# PE 36:6

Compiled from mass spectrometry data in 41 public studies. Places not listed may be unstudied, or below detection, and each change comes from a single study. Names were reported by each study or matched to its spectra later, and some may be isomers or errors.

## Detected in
- liver (Mus musculus) — 10 studies
- blood plasma (Homo sapiens) — 3 studies
- kidney (Mus musculus) — 3 studies
- skeletal muscle (Mus musculus) — 3 studies
- retina (Mus musculus) — 3 studies
- head (Drosophila melanogaster) — 2 studies
- Huh-7 Lok cells (Homo sapiens) — 2 studies
- eggs (Aedes albopictus) — 1 study
- leaf (Arabidopsis thaliana) — 1 study
- root (Arabidopsis thaliana) — 1 study
- larva (Danio rerio) — 1 study
- Huh7 cells (Homo sapiens) — 1 study
- GSC 8-11 cells (Homo sapiens) — 1 study
- BT-549 cells (Homo sapiens) — 1 study
- prostate (Homo sapiens) — 1 study
- hepatocytes (Homo sapiens) — 1 study
- umbilical cord blood plasma (Homo sapiens) — 1 study
- cord blood plasma (Homo sapiens) — 1 study
- brain organoids (Homo sapiens) — 1 study
- C2C12 cells (Mus musculus) — 1 study
- adrenal gland (Mus musculus) — 1 study
- brown adipose tissue (Mus musculus) — 1 study
- small intestine (Mus musculus) — 1 study
- sciatic nerve (Mus musculus) — 1 study
- blood plasma (Mus musculus) — 1 study
- epididymal adipose tissue (Mus musculus) — 1 study
- cerebral cortex (Mus musculus) — 1 study
- CH12 cells (Mus musculus) — 1 study
- brain (Mus musculus) — 1 study
- spinal cord (Mus musculus) — 1 study
- lung (Mus musculus) — 1 study
- mPDAC1 cells (Mus musculus) — 1 study
- pancreatic cancer cells (Mus musculus) — 1 study
- supraspinatus muscle (Rattus norvegicus) — 1 study
- distal colon (Rattus norvegicus) — 1 study
- colon (Rattus norvegicus) — 1 study
- intestinal neoplasm (Rattus norvegicus) — 1 study

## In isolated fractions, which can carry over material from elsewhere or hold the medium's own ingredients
- corpus luteum, lipid droplets (Bos taurus) — 1 study
- frontal cortex, extracellular vesicles (Homo sapiens) — 1 study
- skeletal muscle, mitochondria (Mus musculus) — 1 study
- gastrocnemius muscle, mitochondria (Rattus norvegicus) — 1 study

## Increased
- delivery vs first trimester, in maternal blood plasma from pregnant women: 2.2× (n=56)
- delivery vs first trimester, in plasma of pregnant women: 1.7× (n=44)
- Cre-positive (Myrf loss) vs Cre-negative, 12 weeks after tamoxifen, in brain of Plp1-iCKO-Myrf mice: 3× (n=5)
- Fads2 knockout vs wild type, in brown adipose tissue of 8-10 week old male C57BL/6J mice: 3.3× (n=3)
- eleostearic acid (25 µM, 8 h) vs vehicle, both with non-targeting siRNA, in human BT-549 breast cancer cells: 17× (n=3)
- eleostearic acid (25 µM, 8 h) vs vehicle, both with ACSL1 siRNA, in human BT-549 breast cancer cells: 19× (n=3)
- fish oil vs control, in colon of rats: 6.4× (n=3)
- fish oil vs no fish oil, both with AOM, in colon of rats: 3.9× (n=3)
- fish oil vs no fish oil, without tumor, in distal colon of rats: 5.1× (n=3)
- fish oil vs no fish oil, with tumor, in distal colon of rats: 4.8× (n=3)
- Fads2 knockout vs wild type, in kidney of 8-10 week old male C57BL/6J mice: 3× (n=3)
- Fads2 knockout vs wild type, in liver of 8-10 week old male C57BL/6J mice: 2.4× (n=3)

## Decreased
- LPS (5 h) vs vehicle, in liver of pregnant mice at gestational day 17: 2.1× (n=7)
- alpha-eleostearic acid (50 uM, 24 h) vs vehicle, in RPMI, in mouse pancreatic ductal adenocarcinoma mPDAC1 cells cultured in RPMI: 2.3× (n=3)
- alpha-eleostearic acid (50 uM, 24 h) vs vehicle, in TIFM, in mouse pancreatic ductal adenocarcinoma mPDAC1 cells cultured in tumor interstitial fluid medium (TIFM): 2.4× (n=3)
- alpha-eleostearic acid (50 uM, 24 h) vs vehicle, in TIFM plus arginine, in mouse pancreatic ductal adenocarcinoma mPDAC1 cells cultured in TIFM supplemented with arginine (1.149 mM): 2.2× (n=3)

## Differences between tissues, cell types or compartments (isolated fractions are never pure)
- cord blood vs first trimester maternal plasma, in Homo sapiens: 2.6× lower (n=44)